## Equus caballus GNAI1 (Guanine nucleotide-binding protein G(i) subunit alpha-1)

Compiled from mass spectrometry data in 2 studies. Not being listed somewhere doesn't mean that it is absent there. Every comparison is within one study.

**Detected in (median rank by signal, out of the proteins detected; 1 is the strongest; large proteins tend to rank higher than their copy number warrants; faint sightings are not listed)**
superficial digital flexor tendon [no. 710 of 4600 (1 study)]
common digital extensor tendon [no. 680 of 3800 (1 study)]
deep digital flexor tendon [no. 790 of 3900 (1 study)]
articular cartilage [no. 1100 of 3000 (1 study)]